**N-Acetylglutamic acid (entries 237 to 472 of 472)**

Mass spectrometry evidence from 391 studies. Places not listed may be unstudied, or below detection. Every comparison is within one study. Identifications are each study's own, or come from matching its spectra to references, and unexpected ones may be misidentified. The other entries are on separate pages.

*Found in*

• amygdala (Mus musculus) — 1 study
• bronchoalveolar lavage fluid (Mus musculus) — 1 study
• Pfa1 cells (Mus musculus) — 1 study
• lung tumor-derived cell lines (Mus musculus) — 1 study
• MPNST cell lines (Mus musculus) — 1 study
• gastrocnemius muscle (Mus musculus) — 1 study
• 3T3-L1 cells (Mus musculus) — 1 study
• HY15549 cells (Mus musculus) — 1 study
• natural killer cells (Mus musculus) — 1 study
• astrocytes (Mus musculus) — 1 study
• portal vein plasma (Mus musculus) — 1 study
• small cell lung cancer cells (Mus musculus) — 1 study
• T cells (Mus musculus) — 1 study
• leaf (Nicotiana benthamiana) — 1 study
• edible part (Ocimum basilicum) — 1 study
• mixed tissues (Oryza sativa) — 1 study
• whole plant (Oryza sativa) — 1 study
• flag leaf (Oryza sativa) — 1 study
• several tissues (Osmanthus fragrans) — 1 study
• rumen fluid (Ovis aries) — 1 study
• leaf (Panicum maximum) — 1 study
• cultured cells (Penicillium sp.) — 1 study
• edible part (Phaseolus vulgaris) — 1 study
• fruit (Phoenix dactylifera) — 1 study
• cultured cells (Plasmodium falciparum) — 1 study
• infected red blood cells (Plasmodium falciparum) — 1 study
• cultured cells (Prochlorococcus marinus) — 1 study
• cultured cells (Prochlorococcus marinus with Prochlorococcus phage P-SSP7) — 1 study
• feces (Rattus norvegicus) — 1 study
• hypothalamus (Rattus norvegicus) — 1 study
• duodenum (Rattus norvegicus) — 1 study
• ileum (Rattus norvegicus) — 1 study
• brain (Rattus norvegicus) — 1 study
• lung (Rattus norvegicus) — 1 study
• urine (Rattus norvegicus) — 1 study
• blood serum (Rattus norvegicus) — 1 study
• cerebral cortex (Rattus norvegicus) — 1 study
• right atrium (Rattus norvegicus) — 1 study
• blood plasma (Rattus norvegicus) — 1 study
• cultured cells (Salmonella enterica subsp. enterica serovar Typhimurium) — 1 study
• cultured cells (Sinorhizobium meliloti) — 1 study
• fruit placenta (Solanum lycopersicum) — 1 study
• seed (Solanum lycopersicum with Solanum pimpinellifolium) — 1 study
• herbarium specimen (Solanum swartzianum) — 1 study
• edible part (Spinacia oleracea) — 1 study
• midgut contents (Spodoptera frugiperda) — 1 study
• cultured cells (Stanieria cyanosphaera) — 1 study
• cultured cells (Staphylococcus aureus) — 1 study
• cultured cells (Streptococcus gordonii) — 1 study
• cultured cells (Streptococcus mutans) — 1 study
• cultured cells (Streptococcus oralis) — 1 study
• cultured cells (Streptomyces pratensis) — 1 study
• feces (Sus scrofa) — 1 study
• feces (Sus scrofa with Escherichia coli) — 1 study
• cultured cells (Synechococcus sp. PCC 7502) — 1 study
• blood plasma (Tamiasciurus hudsonicus) — 1 study
• cultured cells (Toxoplasma gondii) — 1 study
• flag leaf (Triticum aestivum) — 1 study
• cultured cells (Veillonella parvula) — 1 study
• tadpole (Xenopus tropicalis) — 1 study
• tail (Xenopus tropicalis) — 1 study
• whole tadpole (Xenopus tropicalis) — 1 study
• endosperm (Zea mays) — 1 study
• algae extract (algae) — 1 study
• gut (microbial community with Mus musculus) — 1 study
• small intestine contents (microbial community with Mus musculus) — 1 study
• cecal contents (microbial community with Mus musculus) — 1 study
• feces (microbial community) — 1 study
• feces (microbial community with Felis chaus) — 1 study
• feces (microbial community with Gorilla gorilla) — 1 study
• feces (microbial community with Hylobates lar) — 1 study
• feces (microbial community with Mandrillus sphinx) — 1 study
• feces (microbial community with Nasua nasua) — 1 study
• feces (microbial community with Pan troglodytes) — 1 study
• feces (microbial community with Ursus arctos) — 1 study
• feces (microbial community with Varecia variegata) — 1 study
• stromatolite mat (microbial community) — 1 study
• dental plaque (microbial community with Homo sapiens) — 1 study
• feces (microbial community with Canis lupus familiaris) — 1 study
• seawater (microbial community) — 1 study
• sea ice (microbial community) — 1 study
• lake water column (microbial community) — 1 study

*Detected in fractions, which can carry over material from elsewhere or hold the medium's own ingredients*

• cultured cells, culture medium (Escherichia coli) — 2 studies
• cultured cells, culture medium (Acutalibacter muris) — 1 study
• cultured cells, culture medium (Akkermansia muciniphila) — 1 study
• egg, polar extract (Apis mellifera) — 1 study
• cultured cells, culture medium (Bacteroides caecimuris) — 1 study
• cultured cells, culture medium (Bifidobacterium animalis) — 1 study
• cultured cells, culture medium (Blautia coccoides) — 1 study
• culture medium (Burkholderia sp.) — 1 study
• cultured cells, culture medium (Clostridium innocuum) — 1 study
• cultured cells, culture medium (Eggerthella lenta) — 1 study
• cultured cells, culture medium (Enterocloster clostridioformis) — 1 study
• cultured cells, culture medium (Enterococcus faecalis) — 1 study
• cultured cells, ethyl acetate extract of culture broth (Escherichia coli) — 1 study
• cultured cells, culture medium (Flavonifractor plautii) — 1 study
• oral keratinocytes, culture medium (Homo sapiens) — 1 study
• breast milk, fat fraction (Homo sapiens) — 1 study
• breast milk, skim fraction (Homo sapiens) — 1 study
• cardiac fibroblasts, culture medium (Homo sapiens) — 1 study
• cultured cells, culture medium (Limosilactobacillus reuteri) — 1 study
• culture medium (Mesorhizobium sp.) — 1 study
• cultured cells, culture medium (Muribaculum intestinale) — 1 study
• kidney interstitial fluid, interstitial fluid (Mus musculus) — 1 study
• liver interstitial fluid, interstitial fluid (Mus musculus) — 1 study
• lung interstitial fluid, interstitial fluid (Mus musculus) — 1 study
• culture medium (Mus musculus) — 1 study
• culture medium (Paenibacillus sp.) — 1 study
• cultured cells, culture medium (Turicimonas muris) — 1 study
• cultured cells, culture medium (Veillonella parvula) — 1 study

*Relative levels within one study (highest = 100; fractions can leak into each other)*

• Mus musculus: olfactory bulb 100, medulla 72, thalamus 39, cerebral cortex 35, down to hypothalamus 13
• Mus musculus: liver 100, kidney 10, lung 3, heart 1
• Mus musculus: liver interstitial fluid interstitial fluid 100, kidney interstitial fluid interstitial fluid 23, lung interstitial fluid interstitial fluid 8, heart interstitial fluid interstitial fluid 3
• Homo sapiens: HK-2 cells 100, 786-O cells 25, 786-M2A cells 23, 786-M1A cells 23

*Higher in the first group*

• serum of pet dogs | diabetic vs healthy, both fasted | 1.8-fold (n=9)
• serum of male C57BL/6 STAM-model mice at 7 weeks of age | STZ plus high-fat diet (STAM) vs control at 7 weeks of age | 2-fold (n=5)
• in vitro differentiated CD4+ T cells from wild-type C57BL/6 mice | Th17 conditions vs no added cytokines, wild type | 1.8-fold (n=3)
• CD8+ T cells purified from mouse spleen and stimulated with anti-CD3 for 72 h | Sirt2 knockout vs wild type | 1.5-fold (n=4)
• activated CD8+ T cells from mouse spleen and lymph nodes, cultured in vitro | GOT1 knockout vs wild type, in serine-free medium | 27-fold (n=3)
• cecal content of cefoperazone-treated adult C57BL/6 mice | 24 h after C. difficile challenge vs before challenge | 1.9-fold (n=7)
• cecal contents of adult male Swiss Webster mice | five-member bacterial community vs germ-free | 13-fold (n=5)
• cecal contents of adult male Swiss Webster mice | six-member bacterial community vs germ-free | 16-fold (n=5)
• cecal contents of adult male Swiss Webster mice | conventional microbiota vs germ-free | 26-fold (n=3)
• cecal contents of adult male Swiss Webster mice | Clostridium sporogenes mono-colonization vs germ-free | 5.4-fold (n=4)
• cecum content of 12-week-old mice | simplified microbiota colonization vs germ-free | 46-fold (n=8)
• cecum content of 12-week-old mice | SPF microbiota colonization vs germ-free | 55-fold (n=7)
• cecal contents of germ-free BALB/c mice | fiber-rich vs fiber-free diet, both germ-free | 2.1-fold (n=4)
• cecal contents of BALB/c mice colonized with a 14-member synthetic human gut microbiota vs cecal contents of germ-free BALB/c mice | 14SM colonization vs germ-free, both on fiber-free diet | 18-fold (n=4)
• cecal contents of BALB/c mice colonized with a 14-member synthetic human gut microbiota vs cecal contents of germ-free BALB/c mice | 14SM colonization vs germ-free, both on fiber-rich diet | 15-fold (n=4)
• cerebrospinal fluid of young adult volunteers | 60 min after 90-min endurance run vs before run | 1.7-fold (n=19)
• culture supernatant of Lactobacillus reuteri grown anaerobically in modified BHI broth vs uninoculated modified BHI broth processed like culture supernatants | Limosilactobacillus reuteri culture vs uninoculated medium | 6.8-fold (n=4)
• culture supernatant of Bifidobacterium animalis grown anaerobically in modified BHI broth vs uninoculated modified BHI broth processed like culture supernatants | Bifidobacterium animalis culture vs uninoculated medium | 2.1-fold (n=4)
• culture supernatant of Akkermansia muciniphila grown anaerobically in modified BHI broth vs uninoculated modified BHI broth processed like culture supernatants | Akkermansia muciniphila culture vs uninoculated medium | 2.6-fold (n=4)
• anaerobic liquid cultures of Eggerthella lenta (cells and medium) | 48 h vs 6 h of growth in BHI-R medium | 2.4-fold (n=3)
• anaerobic liquid cultures of Eggerthella lenta (cells and medium) | 48 h vs 6 h of growth in CHG-R medium | 4.8-fold (n=3)
• anaerobic liquid cultures of Eggerthella lenta (cells and medium) | 48 h vs 6 h of growth in Gifu-R medium | 2.6-fold (n=3)
• anaerobic liquid cultures of Eggerthella lenta (cells and medium) | 48 h vs 6 h of growth in Mega-R medium | 2.1-fold (n=3)
• anaerobic liquid cultures of Fusobacterium nucleatum (cells and medium) | 48 h vs 6 h of growth in Gifu medium | 1.7-fold (n=3)
• feces of germ-free C57BL/6 mice | Clostridia consortium colonization vs germ-free | 6.2-fold (n=4)
• feces of adult male Swiss Webster mice | six-member bacterial community vs germ-free | 32-fold (n=3)
• feces of adult male Swiss Webster mice | conventional microbiota vs germ-free | 14-fold (n=3)
• feces of adult male Swiss Webster mice | Bacteroides thetaiotaomicron mono-colonization vs germ-free | 4.5-fold (n=4)
• feces of adult male Swiss Webster mice | Clostridium sporogenes mono-colonization vs germ-free | 11-fold (n=4); this study has 2 more such comparisons
• stool of people with primary Clostridioides difficile infection | week 2 vs week 1 after diagnosis | 1.7-fold (n=46)
• stool of people with primary Clostridioides difficile infection | week 4 vs week 1 after diagnosis | 1.9-fold (n=36)
• feces of infants and young children | age 2 months vs birth | 3.1-fold (n=40)
• feces of infants and young children | age 6 months vs birth | 2-fold (n=40)
• feces of adult C57BL/6 mice | Altered Schaedler Flora colonization vs germ-free | 2.8-fold (n=7)
• feces of adult C57BL/6 mice | specific-pathogen-free microbiota vs germ-free | 6.1-fold (n=6)
• human HEK293 cells grown in DMEM with 10% dialyzed FBS | 20 mM N-methyl-arginine vs PBS vehicle, in sgTomato control cells | 1.5-fold (n=3)
• magnetically purified Plasmodium falciparum 3D7 trophozoite-infected human red blood cells vs uninfected human red blood cells | P. falciparum-infected vs uninfected red blood cells, both untreated | 13-fold (n=3, technical repeats)
• purified 3D7 Plasmodium falciparum-infected human red blood cells | MMV1578884 (10x IC50, 2.5 h) vs no drug | 1.6-fold (n=3)
• human K562 cells | GF109203X (5 µM, 6 days) vs vehicle, both in 100 nM folic acid | 1.6-fold (n=4)
• human keratinocyte lines (BS4, HAHA, PAK) in culture | IFN-gamma vs untreated | 3.2-fold (n=3)
• kidney cortex of adult male C57BL/6 mice | TRACK transgenic vs wild type, both on regular chow | 2.2-fold (n=4)
• human Kuramochi ovarian cancer cells adapted to 320 uM olaparib | olaparib (320 uM, 24 h) vs untreated, in resistant cells | 3.1-fold (n=3)
• whole 7-day-old zebrafish larvae | ndufs2-/- vs wild type | 5.7-fold (n=3)
• liver of adult male C57BL/6J mice | CDAHFD for 1 week vs standard chow diet | 3.6-fold (n=6)
• liver of male ZDF rats | 17 weeks (vehicle, 6 weeks) vs 11 weeks baseline | 1.5-fold (n=8)
• liver of adult zebrafish | antimicrobials vs untreated control | 1.7-fold (n=8)
• human MOLT16 leukemia cells | BCS vs vehicle | 1.6-fold (n=3)
• mother bulbs of field-grown Corydalis yanhusuo | maturity period vs expansion period | 2.5-fold (n=3)
• differentiated mouse podocyte cell line cells | Pgc1-alpha overexpression vs Tug1 knockdown alone | 2.4-fold (n=3)
• son bulbs of field-grown Corydalis yanhusuo | maturity period vs expansion period | 2.4-fold (n=3)
• spleen of 12-week-old mice | SPF microbiota colonization vs germ-free | 2.1-fold (n=7)
• human U2OS PRDX1 knockout cells vs human U2OS osteosarcoma cells | PRDX1 knockout vs wild type, both untreated | 3.1-fold (n=3)
• human U2OS PRDX1 knockout cells | etoposide (3 h then 24 h release) vs untreated in PRDX1 knockout | 1.9-fold (n=3)
• urine of adult male Swiss Webster mice | conventional microbiota vs germ-free | 1.7-fold (n=3)
• urine of adult male Swiss Webster mice | five-member bacterial community vs germ-free | 1.6-fold (n=3)
• whole stage 41 Xenopus tropicalis tadpoles | human IMPDH2 S160del overexpression vs uninjected | 2.3-fold (n=5)
• whole stage 41 Xenopus tropicalis tadpoles | human IMPDH2 S160del vs wild-type human IMPDH2 overexpression | 2.1-fold (n=5)

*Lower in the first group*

• human 786-M1A clear cell renal carcinoma metastatic cells cultured in Plasmax with 2.5% FBS vs human HK2 renal proximal tubule epithelial cells cultured in Plasmax with 2.5% FBS | 786-M1A ccRCC cells vs HK2 renal epithelial cells | 3-fold (n=12)
• conditioned culture medium of human 786-M1A renal carcinoma cells vs conditioned culture medium of human HK2 kidney epithelial cells | 786-M1A metastatic renal carcinoma cells vs HK2 kidney epithelial cells | 2-fold (n=5)
• human 786-M2A clear cell renal carcinoma metastatic cells cultured in Plasmax with 2.5% FBS vs human HK2 renal proximal tubule epithelial cells cultured in Plasmax with 2.5% FBS | 786-M2A ccRCC cells vs HK2 renal epithelial cells | 3.2-fold (n=12)
• human 786-O clear cell renal carcinoma cells cultured in Plasmax with 2.5% FBS vs human HK2 renal proximal tubule epithelial cells cultured in Plasmax with 2.5% FBS | 786-O ccRCC cells vs HK2 renal epithelial cells | 2.9-fold (n=12)
• conditioned culture medium of human 786-O renal carcinoma cells vs conditioned culture medium of human HK2 kidney epithelial cells | 786-O renal carcinoma cells vs HK2 kidney epithelial cells | 1.8-fold (n=5)
• serum of adult male C57BL/6J mice | ozone vs air exposure, both on normal drinking water | 1.6-fold (n=8)
• serum of adult mice | TgLC vs TgL mice after tamoxifen, both fed | 2.2-fold (n=4)
• serum of adult mice | fasted vs fed in TgL mice after tamoxifen | 3.7-fold (n=4)
• bone marrow-derived macrophages from mice, cultured with L929-conditioned medium | LPS priming and ATP stimulation vs untreated | 2.4-fold (n=4)
• activated CD8+ T cells from mouse spleen and lymph nodes, cultured in vitro | serine-free vs serine-replete medium, in wild-type cells | 18-fold (n=3)
• cecal contents of adult C57BL/6 mice | streptomycin treatment vs untreated | 7.2-fold (n=4)
• cecal contents of adult male Swiss Webster mice | Bacteroides thetaiotaomicron mono-colonization vs germ-free | 2.7-fold (n=4)
• luminal contents of the cecum of C57BL/6 mice | amoxicillin vs vehicle | 18-fold (n=6)
• cecum tissue of 8-week-old female C57BL/6J mice | ampicillin vs vehicle, both with mock gavage | 3.6-fold (n=5)
• cerebral cortex of male and female C57BL/6NCrl mice | 16 weeks vs 3 weeks old | 1.6-fold (n=16)
• cerebrospinal fluid of Hgd-/- BALB/c mice (murine model of alkaptonuria) | nitisinone (4 mg/L, 6 days) vs untreated | 1.7-fold (n=7)
• luminal contents of the colon of C57BL/6 mice | amoxicillin vs vehicle | 12-fold (n=5)
• intracellular metabolites of Sinorhizobium meliloti Rm2011 cells grown in M9 minimal medium with sucrose | pSymA and pSymB double deletion vs wild type | 1.7-fold (n=5)
• Streptococcus gordonii DL1 cells grown in chemically defined medium with 0.2% glucose | 5% D-tagatose vs no D-tagatose, both with 0.2% glucose | 6.9-fold (n=4)
• anaerobic liquid cultures of Fusobacterium nucleatum (cells and medium) | 48 h vs 6 h of growth in CHG medium | 1.5-fold (n=3)
• anaerobic liquid cultures of Fusobacterium nucleatum (cells and medium) | 48 h vs 6 h of growth in Mega medium | 2.3-fold (n=3)
• non-axenic Prochlorococcus MED4 cultures with associated heterotrophic bacteria | high-dose P-SSP7 infection vs no virus, 36 h | 5.2-fold (n=3)
• non-axenic Prochlorococcus MED4 cultures with associated heterotrophic bacteria | high-dose P-SSP7 infection vs no virus, 48 h | 18-fold (n=3)
• luminal contents of the distal small intestine of C57BL/6 mice | amoxicillin vs vehicle | 5.5-fold (n=6)
• human stool samples | Crohn's disease vs non-IBD controls | 2.3-fold (n=56)
• feces of children | 14 months vs 6 months of age | 2-fold (n=192)
• mouse Fh1-/- kidney-derived cell clones CL1 and CL19 vs mouse Fh1fl/fl kidney-derived cells | Fh1 knockout vs Fh1fl/fl, both with non-targeting siRNA | 3.6-fold (n=5)
• flag leaves of bread wheat cultivar Sonalika | high temperature vs control temperature, 7 days | 2.3-fold (n=6)
• human HEK293T cells | SDHB knockout vs wild type | 4.4-fold (n=6)
• human HEK293T cells | UQCRC1 knockout vs wild type | 2.7-fold (n=6)
• mouse HY15549 iSNAT2 KPC pancreatic cancer cells (endogenous Slc38a2 deleted, dox-inducible human SLC38A2) | SNAT2 knockout (no doxycycline) vs SNAT2 re-expressed (doxycycline) | 1.9-fold (n=5)
• P. falciparum 3D7-infected human erythrocyte cultures | indolmycin vs untreated, 88 h after drug administration (second cycle, 44 hpi) | 1.6-fold (n=3)
• magnetically enriched Plasmodium falciparum 3D7-infected human red blood cells in culture | MMV019721 (10x IC50, 2.5 h) vs untreated | 1.6-fold (n=6)
• magnetically enriched Plasmodium falciparum 3D7-infected human red blood cells in culture | MMV084978 (10x IC50, 2.5 h) vs untreated | 2.4-fold (n=6)
• intestinal epithelial cells from the proximal small intestine of adult Dars2 fl/fl mice | Dars2 knockout vs control, both Dars2 fl/fl mice given tamoxifen | 4.4-fold (n=8)
• human K562 cells | 1000 nM methotrexate (24 h) vs vehicle | 2.4-fold (n=10)
• human K562 cells cultured in RPMI | 100 nM folic acid vs 2,000 nM folic acid (6 days) | 4.4-fold (n=4)
• human K562 cells | SHIN1 (1.25 uM, 48 h) vs vehicle, both in 2000 nM folic acid | 2.9-fold (n=3)
• human K562 cells | 100 nM vs 2000 nM folic acid for 6 days, both with vehicle | 3.7-fold (n=4)
• Fh1 floxed mouse kidney epithelial cells expressing Cas9 | Fh1 knockout vs Fh1 floxed, both with Cas9 only | 3.8-fold (n=3)
• Fh1 floxed mouse kidney epithelial cells expressing Cas9 | Fh1 knockout vs Fh1 floxed, both with Cas9 only | 5.7-fold (n=3)
• liver of 12-week-old mice | SPF microbiota colonization vs germ-free | 2-fold (n=7)
• liver of adult male and female C57BL/6J mice | high-fat diet vs normal chow diet | 2.7-fold (n=39)
• lung tissue of adult male C57BL/6J mice | ozone vs air, both on control water | 1.5-fold (n=8)
• mouse erythroleukemia (MEL) cells | SHIN1 (1.25 uM) vs vehicle, both in 2000 nM folic acid | 1.6-fold (n=3)
• mouse erythroleukemia (MEL) cells in culture | 100 nM folic acid for 2 days vs 2,000 nM folic acid | 2.6-fold (n=4)
• mouse erythroleukemia (MEL) cells in culture | 100 nM folic acid for 4 days vs 2,000 nM folic acid | 1.7-fold (n=4)
• mouse erythroleukemia (MEL) cells in culture | 100 nM folic acid for 6 days vs 2,000 nM folic acid | 2.8-fold (n=3)
• mouse erythroleukemia (MEL) cells in culture | 100 nM folic acid for 8 days vs 2,000 nM folic acid | 2.5-fold (n=3)
• mouse erythroleukemia (MEL) cells | 100 nM vs 2000 nM folic acid, both with vehicle | 1.6-fold (n=4)
• mouse erythroleukemia (MEL) cells | GF109203X vs vehicle, both at 2000 nM folic acid | 3.5-fold (n=4)
• human MOLT16 leukemia cells | BCS plus copper chloride vs BCS alone | 1.7-fold (n=3)
• human SEM leukemia cells | pyruvate and uridine vs vehicle | 1.5-fold (n=3)
• white quadriceps muscle of male mice aged 45-50 days | Ndufs4 knockout vs wild type | 1.5-fold (n=19)
• Gr1-positive tumor-associated myeloid cells isolated by magnetic beads from brain tumors of glioma-bearing mice | radiation plus nanoparticle therapy vs radiation alone | quantified only in radiation only (n=3)

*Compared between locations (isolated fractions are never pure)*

• Mus musculus blood plasma | portal vein plasma vs cardiac plasma, both on chow diet | 4.5-fold higher (n=8)
• Mus musculus | kidney vs liver | 6-fold lower (n=3)
• Mus musculus | kidney vs liver | 19-fold lower (n=3)
• Mus musculus | kidney vs heart | 5.8-fold higher (n=8)
• Mus musculus interstitial fluid | kidney vs heart interstitial fluid | 5.7-fold higher (n=8)
• Mus musculus | liver vs heart | 75-fold higher (n=8)
• Mus musculus interstitial fluid | liver vs heart interstitial fluid | 24-fold higher (n=8)
• Mus musculus | lung vs heart | 2.5-fold higher (n=7)
• Mus musculus interstitial fluid | lung vs heart interstitial fluid | 3.5-fold higher (n=8)
• brain regions of 92-week-old wild-type C57BL/6N mice | olfactory bulb vs cerebral cortex | 2.6-fold higher (n=15)